## Uncharacterized protein, isoform A (BEST:CK00496) in Drosophila melanogaster

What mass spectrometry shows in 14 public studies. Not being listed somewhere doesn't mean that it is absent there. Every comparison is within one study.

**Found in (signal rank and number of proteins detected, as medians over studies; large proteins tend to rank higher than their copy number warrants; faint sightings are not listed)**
* embryo	#73 of 1600 (1 study)
* S2 cells (Drosophila melanogaster with Cricket paralysis virus)	#75 of 1400 (1 study)
* S2 cells	#85 of 1400 (1 study)
* prepupa	#280 of 6900 (1 study)
* larva	#310 of 5100 (2 studies, 150 to 470)
* testis	#430 of 5700 (1 study)
* whole body	#850 of 4300 (2 studies, 820 to 870)
* midgut	#510 of 1400 (1 study)
* flight muscle	#680 of 2200 (1 study)
* head	#1100 of 5100 (2 studies, 980 to 1100)
* trachea	#400 of 700 (1 study)

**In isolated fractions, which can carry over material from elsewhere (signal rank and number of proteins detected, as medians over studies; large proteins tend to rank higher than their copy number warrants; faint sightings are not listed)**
* L2-4 cells, soluble nuclear extract	#96 of 3800 (1 study)
* L2-4 cells, chromatin	#110 of 3400 (1 study)
* L2-4 cells, cytoplasm	#110 of 3300 (1 study)
* L2-4 cells, membranes	#150 of 3900 (1 study)
* L2-4 cells, final pellet	#430 of 3300 (1 study)
* Kc167 cells, nucleus	#1000 of 3600 (1 study)

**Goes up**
* P. entomophila infection (16 h) vs uninfected — dissected guts of adult female Drosophila melanogaster — 2.1x (n=5)

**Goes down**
* POLγ exonuclease-deficient mtDNA mutator vs tamas wild-type control — fat body of third instar Drosophila melanogaster larvae — 1.5x (n=4)

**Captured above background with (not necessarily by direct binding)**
* cytosolic V5-TurboID vs lacZ without TurboID — NeutrAvidin pull-downs of biotinylated proteins from fat body of Drosophila melanogaster larvae 6 h after wing imaginal disc ablation — 22x (n=3)
* cytosolic V5-TurboID vs lacZ without TurboID — NeutrAvidin pull-downs of biotinylated proteins from fat body of Drosophila melanogaster larvae 0 h after wing imaginal disc ablation — 12x (n=3)
* cytosolic V5-TurboID vs lacZ without TurboID — NeutrAvidin pull-downs of biotinylated proteins from fat body of non-ablated Drosophila melanogaster larvae, sampled at the 0 h time point — 15x (n=3)